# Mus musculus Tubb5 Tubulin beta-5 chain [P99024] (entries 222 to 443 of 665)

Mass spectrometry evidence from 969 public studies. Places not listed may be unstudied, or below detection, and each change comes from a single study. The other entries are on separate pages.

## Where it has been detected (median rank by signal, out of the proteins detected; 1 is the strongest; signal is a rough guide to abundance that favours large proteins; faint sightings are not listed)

- oocytes  rank 140 of 2000 (8 studies, middle half 91 to 290)
- J774A.1 macrophages  rank 31 of 98 (1 study)
- kidney abscess (Mus musculus with Staphylococcus aureus)  rank 140 of 2100 (1 study)
- forearm bone  rank 250 of 6400 (1 study)
- prefrontal cortex  rank 240 of 5600 (4 studies, 82 to 740)
- femur  rank 190 of 3700 (2 studies, 140 to 250)
- Purkinje cells  rank 160 of 2600 (1 study)
- naive CD8+ T cells  rank 220 of 4700 (2 studies, 45 to 400)
- AML12 cells  rank 210 of 3900 (2 studies, 48 to 370)
- suprachiasmatic nucleus  rank 130 of 1500 (1 study)
- subcutaneous adipose tissue  rank 270 of 6200 (2 studies, 160 to 380)
- mesangial cells  rank 200 of 3500 (1 study)
- intestinal crypts  rank 210 of 3800 (2 studies, 24 to 400)
- cerebral microvessels  rank 170 of 2300 (1 study)
- lung neutrophils  rank 220 of 4000 (2 studies, 160 to 280)
- liver-recruited macrophages  rank 240 of 4600 (1 study)
- small mesenteric artery  rank 120 of 1100 (1 study)
- natural killer cells  rank 240 of 4600 (2 studies, 180 to 310)
- visceral adipose tissue  rank 290 of 6300 (2 studies, 140 to 430)
- thalamus  rank 260 of 5200 (2 studies, 75 to 450)
- gonadal adipose tissue  rank 300 of 6400 (1 study)
- aorta  rank 200 of 2800 (6 studies, 39 to 220)
- spermatogonia  rank 290 of 5900 (2 studies, 78 to 500)
- pelvis  rank 300 of 6100 (1 study)
- abscess interface (Mus musculus with Staphylococcus aureus)  rank 180 of 2200 (1 study)
- distal colon  rank 290 of 6000 (1 study)
- cortical thymic epithelial cells  rank 210 of 2900 (1 study)
- cortical cultures (Mus musculus with Human alphaherpesvirus 1)  rank 250 of 4100 (1 study)
- splenic red pulp macrophages  rank 310 of 6400 (1 study)
- blastocyst  rank 250 of 4200 (5 studies, 6 to 420)
- 8-cell embryo  rank 170 of 1900 (4 studies, 78 to 230)
- glomerulus  rank 260 of 4100 (4 studies, 92 to 490)
- peritoneal exudate cells  rank 280 of 4700 (1 study)
- kidney (Mus musculus with Mouse kidney parvovirus)  rank 180 of 2100 (1 study)
- 2-cell embryo  rank 180 of 1800 (2 studies, 110 to 240)
- peritoneal macrophages  rank 340 of 6800 (1 study)
- proximal colon  rank 320 of 5900 (1 study)
- bone marrow neutrophils  rank 250 of 3700 (4 studies, 120 to 380)
- 1-cell embryo  rank 190 of 2000 (2 studies, 120 to 250)
- colon  rank 250 of 3400 (11 studies, middle half 200 to 350)
- naive CD4+ T cells  rank 200 of 2300 (2 studies, 30 to 380)
- bone marrow-derived dendritic cells  rank 230 of 2900 (2 studies, 46 to 410)
- morula  rank 210 of 2400 (4 studies, 73 to 280)
- aortic arch  rank 180 of 1700 (3 studies, 40 to 200)
- cortical projection neurons  rank 170 of 1400 (1 study)
- B cells  rank 340 of 6000 (3 studies, 10 to 570)
- bone marrow  rank 230 of 2600 (5 studies, 45 to 270)
- spleen B cells  rank 350 of 5900 (2 studies, 310 to 400)
- E0771 cells  rank 360 of 6000 (1 study)
- heart endothelial cells  rank 130 of 820 (1 study)
- 4-cell embryo  rank 190 of 1700 (4 studies, 120 to 250)
- large intestine  rank 400 of 7300 (1 study)
- small intestine epithelium  rank 310 of 4200 (2 studies, 95 to 520)
- middle cerebral artery  rank 160 of 1100 (1 study)
- splenic CD4+ T cells  rank 200 of 1700 (1 study)
- colon crypt stem cells  rank 200 of 1600 (1 study)
- skeletal muscle endothelial cells  rank 140 of 810 (1 study)
- subcutaneous white adipose tissue  rank 390 of 5900 (2 studies, 380 to 400)
- fibroblasts  rank 410 of 6400 (2 studies, 120 to 690)
- quadriceps muscle  rank 280 of 3100 (3 studies, 58 to 800)
- bronchoalveolar lavage fluid  rank 230 of 1900 (2 studies, 45 to 420)
- brain interstitial fluid  rank 120 of 510 (1 study)
- colon secretory progenitor cells  rank 180 of 1100 (1 study)
- pancreas  rank 240 of 1800 (6 studies, 68 to 420)
- Th2 cells  rank 510 of 7200 (2 studies, 47 to 980)
- cardiac outflow tract  rank 490 of 6200 (1 study)
- lung fibroblasts  rank 530 of 7100 (1 study)
- Hoxb8-FL cells  rank 320 of 2600 (1 study)
- colon absorptive progenitor cells  rank 260 of 1600 (1 study)
- ML-1 cells  rank 530 of 7000 (1 study)
- ileum  rank 260 of 1600 (3 studies, 230 to 760)
- cecal contents (microbial community with Mus musculus)  rank 280 of 1800 (1 study)
- cecum  rank 440 of 4200 (1 study)
- peritoneal mast cells  rank 470 of 4700 (1 study)
- ileum (Mus musculus with Schistosoma mansoni)  rank 220 of 1100 (1 study)
- ascites  rank 260 of 1500 (2 studies, 220 to 310)
- left ventricle  rank 480 of 4700 (6 studies, 190 to 750)
- epididymal white adipose tissue  rank 480 of 4600 (4 studies, 100 to 2000)
- B16 cells  rank 560 of 5600 (1 study)
- metaphase II oocytes  rank 300 of 1600 (1 study)
- skin fibroblasts  rank 550 of 5400 (1 study)
- right atrium  rank 550 of 5500 (2 studies, 520 to 590)
- prostate  rank 420 of 3100 (2 studies, 390 to 450)
- gastrocnemius muscle  rank 400 of 2700 (5 studies, 160 to 690)
- soleus muscle  rank 410 of 2700 (7 studies, 260 to 1100)
- bloodstream-form parasites (Trypanosoma brucei brucei with Mus musculus)  rank 570 of 5300 (1 study)
- lung tumor  rank 560 of 5000 (2 studies, 49 to 1100)
- right ventricle  rank 570 of 4800 (4 studies, 470 to 840)
- adipose tissue  rank 660 of 6500 (1 study)
- ear dermis  rank 370 of 2000 (1 study)
- EpH4 cells  rank 360 of 1800 (1 study)
- LLC cells  rank 630 of 5500 (1 study)
- colon enterocytes  rank 330 of 1500 (1 study)
- left atrium  rank 620 of 5300 (2 studies, 520 to 720)
- kidney cortex  rank 360 of 1700 (2 studies, 230 to 490)
- trachea  rank 310 of 1300 (1 study)
- blood plasma  rank 260 of 900 (4 studies, 27 to 390)
- small intestine  rank 740 of 6000 (2 studies, 170 to 1300)
- heart left ventricle  rank 570 of 3500 (6 studies, 380 to 2300)
- Renca cells  rank 290 of 920 (1 study)
- back skin dermis  rank 440 of 1900 (1 study)
- skeletal muscle fibers  rank 390 of 1500 (3 studies, 100 to 1200)
- nymph (Ixodes ricinus with Mus musculus)  rank 220 of 470 (1 study)
- triceps brachii muscle  rank 460 of 2000 (1 study)
- brown adipose tissue  rank 560 of 3000 (10 studies, middle half 350 to 670)
- ventral tegmental area  rank 620 of 3200 (1 study)
- tibialis anterior muscle  rank 480 of 1900 (4 studies, 190 to 720)
- synovial fluid  rank 480 of 2000 (1 study)
- oocytes and preimplantation embryos  rank 560 of 2600 (1 study)
- sublingual gland  rank 690 of 3900 (1 study)
- TtT/GF cells  rank 500 of 2000 (1 study)
- kidney  rank 800 of 5100 (26 studies, middle half 500 to 980)
- lymph node T cells  rank 940 of 7000 (1 study)
- bone marrow-derived dendritic cells (Mus musculus with Murine coronavirus)  rank 570 of 2600 (1 study)
- gastric epithelial cells  rank 750 of 4400 (1 study)
- lens fiber cells  rank 550 of 2300 (1 study)
- hepatocytes  rank 770 of 3900 (5 studies, 180 to 2700)
- heart  rank 720 of 3400 (33 studies, middle half 360 to 920)
- gonadal white adipose tissue  rank 400 of 1000 (1 study)
- liver  rank 840 of 4500 (89 studies, middle half 540 to 1200)
- submandibular gland  rank 790 of 3900 (1 study)
- cerebrospinal fluid  rank 560 of 1900 (3 studies, 290 to 620)
- muscle-tendon junction  rank 760 of 3400 (1 study)
- B16-F10 cells  rank 1100 of 7400 (1 study)
- liver sinusoidal endothelial cells  rank 1100 of 6500 (1 study)
- kidney tubules  rank 1100 of 6100 (2 studies, 450 to 1700)
- seminal vesicle  rank 320 of 560 (1 study)
- spinal cord stem cell cultures  rank 970 of 4900 (1 study)
- skeletal muscle  rank 790 of 3200 (13 studies, middle half 330 to 1200)
- cardiomyocytes  rank 600 of 1600 (4 studies, 450 to 1200)
- blood basophils  rank 970 of 3700 (1 study)
- colon epithelial cells  rank 1100 of 4700 (5 studies, 39 to 2000)
- heart infarct border zone  rank 890 of 2900 (1 study)
- sperm  rank 1100 of 4200 (3 studies, 690 to 1200)
- round spermatids  rank 1400 of 6100 (2 studies, 150 to 2700)
- spermatocytes  rank 1600 of 7000 (1 study)
- forebrain  rank 1300 of 4700 (2 studies, 28 to 2600)
- flexor digitorum brevis muscle  rank 830 of 1700 (1 study)
- muscle  rank 960 of 2200 (2 studies, 490 to 1400)
- cortical astrocytes  rank 1400 of 3900 (2 studies, 71 to 2800)
- colon epithelium (Mus musculus with Citrobacter rodentium)  rank 1900 of 6300 (1 study)
- colonic mucus  rank 940 of 1500 (1 study)
- diaphragm  rank 1900 of 6100 (1 study)
- bone marrow inflammatory monocytes  rank 2100 of 6700 (1 study)
- alveolar type 2 cells  rank 1600 of 3700 (1 study)
- extensor digitorum longus muscle  rank 1100 of 1600 (1 study)
- NSC-34 cells  rank 2400 of 6300 (1 study)
- rectus femoris muscle  rank 1600 of 2700 (1 study)
- N9 microglia  rank 3100 of 6300 (1 study)
- MH22a cells  rank 3400 of 6300 (1 study)

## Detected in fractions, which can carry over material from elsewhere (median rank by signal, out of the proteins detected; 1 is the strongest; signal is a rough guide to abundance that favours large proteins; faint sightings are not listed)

- C2C12 cells, cytoplasm  rank 4 of 6900 (1 study)
- frontal cortex, synaptosomes  rank 3 of 3000 (1 study)
- Neuro-2a cells, soluble fraction  rank 2 of 1300 (1 study)
- hippocampus, cytosol  rank 6 of 7800 (1 study)
- cerebral cortex, cytosol  rank 7 of 8200 (1 study)
- GT1-7 cells, light organelle pellet  rank 5 of 3500 (1 study)
- cerebral cortex, synaptosomes  rank 9 of 4800 (3 studies, 1 to 450)
- primary myoblasts, cytoplasm  rank 11 of 3800 (1 study)
- E0771 LM2 cells, plasma membrane  rank 11 of 3300 (1 study)
- striatum, crude synaptosomes  rank 6 of 830 (1 study)
- GT1-7 cells, mitochondria  rank 13 of 3400 (1 study)
- induced regulatory T cells, cell surface  rank 11 of 2400 (1 study)
- striatum, synaptosomes  rank 22 of 7800 (1 study)
- iKras PDAC cells, RNA-bound proteins (OOPS interface)  rank 12 of 2200 (1 study)
- C2C12 cells, nucleus  rank 22 of 5800 (1 study)
- bone marrow, cytoplasm  rank 26 of 7300 (1 study)
- brain endothelial cells, extracellular vesicles  rank 26 of 4900 (1 study)
- Melan-A cells, extracellular vesicles  rank 11 of 830 (1 study)
- brain and spinal cord, myelin  rank 31 of 4400 (1 study)
- cortical neurons, axons  rank 16 of 1100 (1 study)
- retina, membranes  rank 25 of 2600 (2 studies, 14 to 36)
- RAW264.7 osteoclast-like cells, extracellular vesicles  rank 12 of 610 (1 study)
- mesothelial cells, cytosol  rank 36 of 4200 (1 study)
- splenic dendritic cells, plasma membrane  rank 22 of 1400 (1 study)
- MH-S cells, extracellular vesicles  rank 39 of 4300 (1 study)
- iKras PDAC cells, OOPS organic phase  rank 31 of 2600 (1 study)
- hippocampus, soluble fraction  rank 24 of 1500 (1 study)
- pluripotent stem cells, chromatin  rank 50 of 5600 (1 study)
- 67NR cells, extracellular vesicles  rank 16 of 510 (1 study)
- embryonic stem cells, mitotic chromosomes  rank 40 of 3100 (1 study)
- embryonic stem cells, ribosome pellet  rank 20 of 730 (1 study)
- Tm1 cells, culture medium  rank 24 of 940 (1 study)
- tail tendon, soluble fraction  rank 40 of 2600 (1 study)
- mesothelial cells, membranes  rank 63 of 6000 (1 study)
- retina outer nuclear layer, outer nuclear layer  rank 47 of 3200 (1 study)
- macrophages, ribosomes  rank 32 of 1400 (1 study)
- cultured cancer cell lines, extracellular vesicles  rank 32 of 1400 (1 study)
- pancreas, extracellular matrix-enriched fraction  rank 31 of 1200 (1 study)
- striatum synaptosomes, synaptosomes  rank 48 of 2500 (1 study)
- hepatic stellate cells, cytosol  rank 55 of 3100 (1 study)
- embryonic fibroblasts, membranes  rank 61 of 3700 (1 study)
- embryonic stem cells, cytosol  rank 59 of 3300 (1 study)
- sciatic nerve, myelin  rank 34 of 1000 (1 study)
- retina photoreceptor segments, photoreceptor segments  rank 60 of 3000 (1 study)
- inferior colliculus, synaptosome-enriched P2 fraction  rank 75 of 4700 (1 study)
- embryonic fibroblasts, cytoplasm  rank 49 of 2000 (1 study)
- small intestinal epithelial cells, cytosol  rank 82 of 4900 (1 study)
- brain, amyloid plaques  rank 29 of 610 (1 study)
- brain endothelial cells, culture medium  rank 55 of 2000 (1 study)
- T-cell blasts, T-cell immunological synaptosomes  rank 74 of 3300 (1 study)
- RAW264.7 cells, phagosomes  rank 71 of 2800 (1 study)
- hippocampus, synaptic membranes  rank 74 of 2900 (1 study)
- bone marrow-derived dendritic cells, phagosomes  rank 66 of 2300 (1 study)
- gonadal white adipocytes, culture medium  rank 120 of 6900 (1 study)
- cytotoxic T cells, culture medium  rank 45 of 1000 (1 study)
- Neuro-2a cells, insoluble fraction  rank 40 of 800 (1 study)
- bone marrow-derived macrophages, extracellular vesicles  rank 41 of 830 (1 study)
- 4T1 cells, big extracellular vesicles  rank 36 of 620 (1 study)
- T cells, extracellular vesicles  rank 37 of 620 (1 study)
- embryonic stem cells, nucleus  rank 97 of 4200 (3 studies, 61 to 220)
- bone marrow, membranes  rank 140 of 8500 (1 study)
- B16-F10 cells, extracellular vesicles  rank 60 of 1400 (2 studies, 28 to 91)
- Matrigel, extracellular matrix  rank 34 of 460 (1 study)
- lung, nuclear extract  rank 140 of 7400 (1 study)
- cancer-associated fibroblasts, culture medium  rank 93 of 3400 (1 study)
- epiblast stem cells, chromatin  rank 100 of 4000 (1 study)
- 4T1 cells, small extracellular vesicles  rank 95 of 3300 (2 studies, 70 to 120)
- dental epithelium, cytoplasm  rank 47 of 790 (1 study)
- brain, extracellular vesicles  rank 60 of 1300 (5 studies, 17 to 120)
- bone marrow neutrophils, neutrophil extracellular traps (Mus musculus with SFTS virus)  rank 110 of 4200 (1 study)
- AML12 cells, extracellular vesicles  rank 26 of 240 (1 study)
- bone marrow neutrophils, neutrophil extracellular traps  rank 120 of 4600 (1 study)